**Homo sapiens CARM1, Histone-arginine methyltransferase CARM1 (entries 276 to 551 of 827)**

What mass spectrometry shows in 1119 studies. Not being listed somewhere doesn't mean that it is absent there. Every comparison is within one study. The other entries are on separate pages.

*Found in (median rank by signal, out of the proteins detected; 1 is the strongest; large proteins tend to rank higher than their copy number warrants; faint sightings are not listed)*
* SK-N-BE(2)-C cells [no. 1600 of 4700 (1 study)]
* differentiated neural progenitor cells [no. 1700 of 5900 (1 study)]
* 1321N1 cells [no. 2400 of 11000 (1 study)]
* CD8+ CAR-T cells [no. 1800 of 6400 (1 study)]
* T-REx-293 cells [no. 1900 of 7100 (2 studies, 1500 to 2300)]
* MDA-MB-231 cells [no. 1600 of 4700 (34 studies, middle half 1300 to 2100)]
* HaCaT cells [no. 1700 of 5800 (5 studies, 1200 to 2600)]
* mature monocyte-derived dendritic cells [no. 1400 of 3800 (1 study)]
* A673 cells [no. 1800 of 5900 (2 studies, 1100 to 2400)]
* Huh7 xenograft tumor (Homo sapiens with Mus musculus) [no. 1500 of 4400 (1 study)]
* HepG2 cells [no. 1800 of 6200 (19 studies, middle half 1700 to 1900)]
* U-87 MG cells [no. 1700 of 5200 (4 studies, 1300 to 2700)]
* BT40 cells [no. 1600 of 4600 (1 study)]
* stem cell-derived cardiomyocyte aggregates [no. 1400 of 4000 (1 study)]
* 143B cells [no. 1500 of 4500 (1 study)]
* KG-1 cells [no. 1800 of 6000 (1 study)]
* Hs68 cells [no. 780 of 1200 (1 study)]
* LNCaP AI cells [no. 1900 of 6700 (1 study)]
* A-498 cells [no. 1700 of 5300 (2 studies)]
* PL-21 cells [no. 1800 of 5700 (1 study)]
* monocyte-derived mature dendritic cells (Homo sapiens with Human alphaherpesvirus 2) [no. 1400 of 3900 (1 study)]
* HFF-1 cells [no. 1700 of 5400 (3 studies, 1300 to 2300)]
* endometrium [no. 1500 of 4000 (1 study)]
* liver spheroids [no. 1800 of 5900 (1 study)]
* NCH82 cells [no. 1200 of 2600 (1 study)]
* HFFF-TERT fibroblasts (Homo sapiens with Human betaherpesvirus 5) [no. 2000 of 7000 (2 studies, 1700 to 2200)]
* gastric cancer cell lines [no. 2000 of 7500 (1 study)]
* HBLAK cells [no. 1200 of 2400 (1 study)]
* ventricular zone [no. 1200 of 2600 (1 study)]
* colorectal cancer organoids [no. 1900 of 6300 (2 studies, 1800 to 2000)]
* AsPC-1 cells [no. 1500 of 4000 (3 studies, 1100 to 2400)]
* KG-1a cells [no. 1800 of 6000 (1 study)]
* infected red blood cells (Plasmodium falciparum with Homo sapiens) [no. 1000 of 1900 (1 study)]
* low-grade serous ovarian cancer cells [no. 1400 of 3400 (1 study)]
* Huh1 cells [no. 1800 of 5900 (2 studies, 1700 to 1900)]
* HCC1937 cells [no. 1500 of 4100 (1 study)]
* NALM-6 cells [no. 2100 of 8100 (1 study)]
* fibroblasts (Homo sapiens with Murine respirovirus) [no. 2000 of 7300 (1 study)]
* OCI-AML5 cells [no. 1800 of 5900 (1 study)]
* U251 cells [no. 1700 of 5400 (3 studies, 1300 to 2000)]
* MM6 cells [no. 1800 of 5900 (1 study)]
* germinal vesicle oocytes [no. 1800 of 6000 (1 study)]
* colorectal tumor [no. 1500 of 4000 (5 studies, 1300 to 3100)]
* T24 cells [no. 1600 of 4400 (4 studies, 880 to 1900)]
* iPSC-derived podocytes [no. 1400 of 3400 (1 study)]
* skeletal muscle [no. 1200 of 2700 (11 studies, middle half 1200 to 1500)]
* bronchial epithelial cells [no. 1400 of 3600 (2 studies, 1300 to 1600)]
* C3A cells [no. 1400 of 3400 (1 study)]
* SW48 cells [no. 1400 of 3400 (1 study)]
* myoblasts [no. 1200 of 2700 (2 studies, 830 to 1600)]
* MOLM-13 cells [no. 1700 of 4800 (4 studies, 680 to 1900)]
* THP-1 cells (Homo sapiens with Semliki Forest virus) [no. 1700 of 4900 (1 study)]
* mature monocyte-derived dendritic cells (Homo sapiens with human herpesvirus 2) [no. 1500 of 3800 (1 study)]
* HT-29 cells [no. 2100 of 7500 (5 studies, 1200 to 3200)]
* brain microvascular endothelial cells [no. 1700 of 4900 (5 studies, 1200 to 2900)]
* HFFF2 cells (Homo sapiens with Human betaherpesvirus 5) [no. 2000 of 6800 (1 study)]
* SK-MEL-2 cells [no. 2000 of 6600 (1 study)]
* iPSC-derived myoblasts [no. 1800 of 5700 (1 study)]
* H1975 cells [no. 1300 of 3000 (1 study)]
* AML cells [no. 1900 of 6200 (2 studies, 1300 to 2500)]
* glioma stem cells [no. 2200 of 8500 (2 studies, 2000 to 2500)]
* brain organoids (Homo sapiens with Oropouche virus) [no. 1800 of 5200 (1 study)]
* pancreatic stroma [no. 1800 of 5300 (1 study)]
* sperm [no. 1700 of 5000 (5 studies, 1400 to 2800)]
* type 2 skeletal muscle fibers [no. 1100 of 1900 (1 study)]
* pericytes (Homo sapiens with Human immunodeficiency virus 1 with Severe acute respiratory syndrome coronavirus 2) [no. 2000 of 6500 (1 study)]
* Ewing sarcoma xenograft tumors (Homo sapiens with Mus musculus) [no. 1800 of 5600 (1 study)]
* KARPAS-45 cells [no. 1400 of 3400 (1 study)]
* T-ALL cells [no. 1700 of 4800 (2 studies, 1300 to 2100)]
* dermal fibroblasts [no. 1900 of 5700 (9 studies, middle half 1000 to 2100)]
* medulloblastoma [no. 2200 of 7700 (2 studies, 2000 to 2400)]
* HD-MB03 cells [no. 1600 of 4300 (2 studies, 1100 to 2200)]
* colon organoids [no. 1400 of 3300 (3 studies, 1300 to 2300)]
* 22Rv1 cells [no. 1900 of 5600 (6 studies, 1500 to 2300)]
* Calu-3 cells (Homo sapiens with Severe acute respiratory syndrome coronavirus 2) [no. 2100 of 7400 (4 studies, 2000 to 3500)]
* monocyte-derived mature dendritic cells [no. 1600 of 3900 (1 study)]
* CaOV3 cells [no. 1800 of 5000 (1 study)]
* 786-O cells [no. 1200 of 2200 (1 study)]
* T47D cells [no. 1900 of 5600 (5 studies, 1100 to 2900)]
* HCA2 fibroblasts [no. 1100 of 2000 (1 study)]
* synovial membrane [no. 2100 of 7000 (1 study)]
* bronchial epithelial cells (Homo sapiens with Severe acute respiratory syndrome-related coronavirus) [no. 1800 of 5400 (1 study)]
* RPMI-8226 cells [no. 2000 of 6200 (2 studies, 1500 to 2500)]
* HepAD38 cells [no. 1700 of 4400 (1 study)]
* Caco-2 cells [no. 1800 of 4900 (6 studies, 990 to 2200)]
* RPE1 cells [no. 1700 of 4600 (3 studies, 1500 to 2400)]
* tumor [no. 2000 of 6200 (1 study)]
* NCI-H1650 cells [no. 1500 of 3300 (1 study)]
* esophagus [no. 1500 of 3400 (5 studies, 57 to 2100)]
* CCRF-CEM cells [no. 1500 of 3600 (1 study)]
* H4 cells [no. 1800 of 5100 (1 study)]
* HCCLM3 cells [no. 1900 of 5800 (1 study)]
* SKM-1 cells [no. 2000 of 6000 (1 study)]
* KM12L4a cells [no. 1900 of 5600 (1 study)]
* WaGa cells (Homo sapiens with Merkel cell polyomavirus) [no. 1700 of 4200 (1 study)]
* breast tumor [no. 1800 of 4700 (4 studies, 1100 to 3000)]
* Ishikawa cells [no. 1900 of 5400 (2 studies, 1800 to 1900)]
* U2OS cells [no. 1800 of 5200 (18 studies, middle half 1600 to 2000)]
* microglia [no. 2200 of 7200 (1 study)]
* NLF cells [no. 1500 of 3600 (1 study)]
* Expi293F cells [no. 1500 of 3400 (1 study)]
* pericytes (Homo sapiens with Severe acute respiratory syndrome coronavirus 2) [no. 2100 of 6500 (1 study)]
* THP-1 macrophages (Homo sapiens with Vaccinia virus) [no. 2200 of 7200 (1 study)]
* HFF-1 cells (Homo sapiens with Human betaherpesvirus 5) [no. 1800 of 5100 (1 study)]
* HPB-ALL cells [no. 1500 of 3200 (1 study)]
* Mono-Mac-6 cells [no. 2000 of 6000 (1 study)]
* LGG275 astrocytoma cells [no. 1900 of 5300 (1 study)]
* high-grade glioma [no. 1800 of 4600 (1 study)]
* ovarian tumor [no. 2200 of 7300 (3 studies, 1800 to 3100)]
* white matter [no. 1900 of 5200 (2 studies, 1700 to 2100)]
* IMR-32 cells [no. 1500 of 3200 (1 study)]
* Caki-1 cells [no. 1500 of 3400 (1 study)]
* A549 cells [no. 2100 of 6500 (24 studies, middle half 1800 to 2700)]
* epithelial cells [no. 1400 of 2900 (1 study)]
* kidney organoids [no. 1600 of 3800 (2 studies, 1000 to 2200)]
* cardiac microtissue [no. 1500 of 3300 (1 study)]
* intestinal epithelial cell monolayers [no. 2000 of 5500 (1 study)]
* PeTa cells [no. 1600 of 3700 (1 study)]
* tumor pericytes [no. 2000 of 5600 (1 study)]
* skull [no. 1700 of 4200 (2 studies, 1100 to 2400)]
* stem cell-derived islets [no. 1800 of 4700 (1 study)]
* articular chondrocytes [no. 2300 of 7200 (1 study)]
* bladder cancer cell lines [no. 1900 of 4900 (1 study)]
* ALL-SIL cells [no. 1500 of 3300 (1 study)]
* bronchial epithelial cells (Homo sapiens with Severe acute respiratory syndrome coronavirus 2) [no. 2000 of 5400 (1 study)]
* SK-N-SH cells [no. 1500 of 3300 (1 study)]
* D283 Med cells [no. 2600 of 9600 (1 study)]
* BT12 cells [no. 1300 of 2400 (1 study)]
* ARPE-19 cells [no. 2200 of 6600 (2 studies)]
* CHP-212 cells [no. 1200 of 1900 (1 study)]
* type 1 skeletal muscle fibers [no. 1200 of 1900 (1 study)]
* lung [no. 2100 of 5800 (5 studies, 1500 to 2400)]
* VL-17A cells [no. 2100 of 6100 (1 study)]
* A375R cells [no. 2000 of 5600 (1 study)]
* MM.1S cells [no. 2100 of 5900 (7 studies, 1800 to 2800)]
* Caco-2 cells (Homo sapiens with Severe acute respiratory syndrome coronavirus 2) [no. 1900 of 5100 (4 studies, 1700 to 2500)]
* SW480 and SW620 cells [no. 1600 of 3700 (1 study)]
* AC16 cells [no. 2200 of 6500 (2 studies)]
* ME-1 cells [no. 2100 of 5800 (1 study)]
* neuroepithelial stem cells [no. 1600 of 3200 (1 study)]
* cardiac organoids [no. 2200 of 6600 (1 study)]
* adipose-derived stem cells [no. 1500 of 3100 (1 study)]
* P12-ICHIKAWA cells [no. 1600 of 3300 (1 study)]
* cultured adipocytes [no. 2100 of 6000 (1 study)]
* SK-N-SH cells (Homo sapiens with West Nile virus) [no. 1600 of 3200 (1 study)]
* BeWo b30 cells [no. 1700 of 4000 (1 study)]
* SK-N-SH cells (Homo sapiens with Japanese encephalitis virus) [no. 1600 of 3200 (1 study)]
* Huh7 cells [no. 2400 of 7300 (10 studies, middle half 2100 to 2900)]
* COR-L24 cells [no. 2600 of 8500 (1 study)]
* HEL92.1.7 cells [no. 2100 of 5800 (1 study)]
* ECRF24 cells [no. 1600 of 3300 (1 study)]
* DKFZ-BT66 cells [no. 2100 of 5700 (1 study)]
* A431/CCKBR cells [no. 1700 of 3500 (1 study)]
* NCI-H660 cells [no. 2700 of 9500 (1 study)]
* myospheres [no. 1400 of 2500 (1 study)]
* MelJuSo cells [no. 2000 of 5000 (2 studies, 1200 to 2800)]
* head and neck squamous cell carcinoma tumor [no. 2700 of 9200 (1 study)]
* PNT1A cells [no. 2000 of 5300 (1 study)]
* hippocampal graft (Homo sapiens with Mus musculus) [no. 2500 of 7600 (1 study)]
* keratinocytes [no. 1800 of 4100 (6 studies, 1000 to 2100)]
* myoblasts (Homo sapiens with Zika virus) [no. 1600 of 3300 (1 study)]
* dermal lymphatic endothelial cells [no. 1900 of 4600 (1 study)]
* prostate cancer cells [no. 2600 of 8400 (2 studies, 2500 to 2700)]
* SK-HEP-1 cells [no. 1700 of 3600 (1 study)]
* fibroblasts (Homo sapiens with Human betaherpesvirus 5) [no. 2400 of 6900 (1 study)]
* SIG-M5 cells [no. 2200 of 5800 (1 study)]
* HFFF-TERT fibroblasts (Homo sapiens with human cytomegalovirus) [no. 2200 of 5800 (1 study)]
* prefrontal cortex [no. 2600 of 8500 (1 study)]
* esophageal epithelium [no. 1400 of 2500 (1 study)]
* dentate gyrus [no. 2000 of 4900 (1 study)]
* RPTEC/TERT1 cells [no. 1700 of 3300 (2 studies, 1500 to 1800)]
* HPAF-II cells [no. 2000 of 4900 (1 study)]
* C-28/I2 cells [no. 1800 of 3800 (1 study)]
* SK-MEL-28 cells [no. 2400 of 7000 (2 studies, 1500 to 3400)]
* MKN cells [no. 1400 of 2200 (1 study)]
* UMRC-2 cells [no. 1400 of 2400 (1 study)]
* Huh7 cells (Homo sapiens with Severe acute respiratory syndrome coronavirus 2) [no. 2500 of 7600 (1 study)]
* Caki-2 cells [no. 1700 of 3300 (1 study)]
* Panc-1 cells [no. 2500 of 7200 (4 studies, 1800 to 3200)]
* C1R cells [no. 1400 of 2200 (1 study)]
* 2-cell embryo [no. 2300 of 6100 (1 study)]
* SCC13 cells [no. 1900 of 4400 (1 study)]
* OCI-Ly1 cells [no. 2600 of 7900 (1 study)]
* SNU-423 cells [no. 2400 of 6600 (1 study)]
* WM239A cells [no. 2500 of 7200 (1 study)]
* ACHN cells [no. 1700 of 3400 (1 study)]
* exocrine pancreas parenchyma [no. 2300 of 5900 (1 study)]
* OCI cells [no. 1600 of 2900 (1 study)]
* fibroblasts (Homo sapiens with human cytomegalovirus) [no. 2400 of 6600 (1 study)]
* A549-ACE2 cells (Homo sapiens with Severe acute respiratory syndrome-related coronavirus) [no. 2200 of 5700 (1 study)]
* teratoma [no. 1700 of 3400 (1 study)]
* cancer cell lines [no. 2500 of 6900 (2 studies, 2300 to 2600)]
* intestinal organoid monolayers (Homo sapiens with microbial community) [no. 2400 of 6300 (1 study)]
* HL-60 cells [no. 2200 of 5700 (3 studies, 2000 to 2400)]
* A549 cells (Homo sapiens with Severe acute respiratory syndrome coronavirus 2) [no. 1900 of 4100 (4 studies, 1600 to 2400)]
* monocyte-derived macrophages [no. 2300 of 5700 (6 studies, 1300 to 2900)]
* CD34+ hematopoietic stem/progenitor cells [no. 2500 of 7000 (1 study)]
* A549 cells (Homo sapiens with Simian adenovirus Y25 with Severe acute respiratory syndrome coronavirus 2) [no. 2400 of 6400 (1 study)]
* H460 cells [no. 2100 of 4800 (2 studies, 1800 to 2300)]
* CD4+ T cells [no. 2600 of 7700 (2 studies, 2000 to 3200)]
* LM3 cells [no. 2200 of 5300 (1 study)]
* JHOC-5 cells [no. 2500 of 6900 (2 studies, 2000 to 2900)]
* THP-1 cells [no. 2100 of 5100 (15 studies, middle half 1800 to 2400)]
* exocrine pancreas [no. 2500 of 6700 (1 study)]
* DAOY cells [no. 2300 of 5900 (2 studies, 1400 to 3200)]
* BE(2)-C cells [no. 2200 of 5400 (2 studies, 1800 to 2600)]
* OCI-AML3 cells [no. 2000 of 4300 (3 studies, 1500 to 2700)]
* breast [no. 2300 of 5900 (3 studies, 1700 to 3700)]
* RMG-1 cells [no. 1500 of 2500 (1 study)]
* Hep3B2.1-7 cells [no. 2500 of 6600 (1 study)]
* brain [no. 2100 of 4900 (2 studies, 1700 to 2500)]
* liver metastasis [no. 2500 of 7000 (1 study)]
* HBEC3-KT cells [no. 2100 of 4600 (1 study)]
* 1BR3-hTERT cells [no. 2600 of 7400 (1 study)]
* astrocytes [no. 2100 of 4800 (2 studies, 1500 to 2700)]
* iPSC-derived cardioids [no. 2100 of 4600 (1 study)]
* jejunal enterocytes [no. 2400 of 6200 (1 study)]
* RH36 cells [no. 2000 of 4300 (1 study)]
* oral squamous cell carcinoma [no. 2100 of 4600 (1 study)]
* adipocytes [no. 1700 of 3000 (1 study)]
* H226 cells [no. 1700 of 3100 (1 study)]
* LOUCY cells [no. 1900 of 3600 (1 study)]
* middle temporal gyrus [no. 1800 of 3200 (1 study)]
* Hs 766T cells [no. 1500 of 2400 (2 studies, 1400 to 1600)]
* cerebral cortex [no. 2300 of 5600 (3 studies, 2100 to 2700)]
* MKL-1 cells (Homo sapiens with Merkel cell polyomavirus) [no. 1900 of 3900 (1 study)]
* TEX cells [no. 2500 of 6800 (1 study)]
* SUIT-2 cells [no. 1500 of 2300 (2 studies, 1300 to 1700)]
* OV231 cells [no. 2600 of 7200 (1 study)]
* low-grade serous ovarian carcinoma cell lines [no. 2300 of 5500 (1 study)]
* triple-negative breast cancer cells [no. 1500 of 2300 (1 study)]
* skin [no. 2100 of 4700 (5 studies, 1900 to 3300)]
* HGEK-16 gingival keratinocytes (Homo sapiens with Aggregatibacter aphrophilus with Aggregatibacter actinomycetemcomitans) [no. 1800 of 3300 (1 study)]
* CHLA-266 cells [no. 1600 of 2700 (1 study)]
* THP-1 macrophages [no. 2300 of 5200 (6 studies, 1600 to 2500)]
* kidney [no. 2300 of 5400 (2 studies, 1900 to 2800)]
* MOLT-16 cells [no. 1800 of 3400 (1 study)]
* cortical neurons [no. 1500 of 2200 (1 study)]
* HGEK-16 gingival keratinocytes (Homo sapiens with Aggregatibacter aphrophilus) [no. 1800 of 3300 (1 study)]
* AGS cells [no. 2300 of 5300 (3 studies, 2200 to 2400)]
* RT-112 cells [no. 1600 of 2600 (2 studies, 1600 to 1700)]
* PLB-985 cells [no. 2500 of 5900 (1 study)]
* sensorimotor cortex [no. 1800 of 3200 (1 study)]
* frontal lobe [no. 1800 of 3000 (1 study)]
* HSB-2 cells [no. 1900 of 3300 (1 study)]
* HLE-B3 cells [no. 2200 of 4600 (1 study)]
* Merkel cell carcinoma xenograft tumor (Homo sapiens with Mus musculus) [no. 3300 of 11000 (1 study)]
* HPDE cells [no. 1600 of 2500 (1 study)]
* bone marrow plasma cells [no. 2300 of 4900 (2 studies, 2200 to 2400)]
* cartilage chondrocytes [no. 1800 of 3100 (1 study)]
* urinary bladder [no. 2200 of 4600 (1 study)]
* lung tumor [no. 2400 of 5700 (4 studies, 1500 to 3200)]
* HSMM-C3 cells [no. 2100 of 4100 (1 study)]
* myotubes [no. 1600 of 2500 (3 studies, 810 to 1800)]
* SUP-T1 cells [no. 1800 of 3100 (1 study)]
* Kasumi-1 cells [no. 2200 of 4500 (3 studies, 1800 to 2300)]
* NB4 cells [no. 2500 of 6000 (1 study)]
* SiHa cells (Homo sapiens with Human papillomavirus type 16) [no. 2000 of 3900 (1 study)]
* H441 cells [no. 2800 of 7600 (3 studies, 1900 to 3400)]
* nasal mucosa [no. 2100 of 4000 (1 study)]
* Huh7 cells (Homo sapiens with SARS coronavirus) [no. 2600 of 6500 (1 study)]
* OCI-AML2 cells [no. 2400 of 5200 (2 studies, 2300 to 2400)]
* induced hepatocytes [no. 2500 of 5900 (1 study)]
* BT-20 cells [no. 2600 of 6000 (2 studies, 1800 to 3300)]
* A549-hACE2 cells (Homo sapiens with Severe acute respiratory syndrome coronavirus 2) [no. 2700 of 6700 (1 study)]
* HGEK-16 gingival keratinocytes (Homo sapiens with Aggregatibacter actinomycetemcomitans) [no. 1900 of 3300 (1 study)]
* CD4+CCR6+ T cells [no. 2300 of 5000 (1 study)]
* cardiac fibroblasts [no. 1900 of 3200 (2 studies, 1300 to 2400)]
* T cells [no. 2100 of 3900 (6 studies, 1500 to 2500)]
* Calu-3 cells [no. 2900 of 7400 (2 studies, 2400 to 3400)]
* NBL-S cells [no. 2100 of 3900 (1 study)]
* SU.86.86 cells [no. 3000 of 7900 (1 study)]
* pelvis bone marrow [no. 2500 of 5500 (1 study)]
* Burkitt lymphoma tumor [no. 2300 of 4900 (1 study)]
* ovarian carcinoma [no. 2200 of 4400 (1 study)]
* metastatic pancreatic ductal adenocarcinoma tumor [no. 2800 of 7000 (1 study)]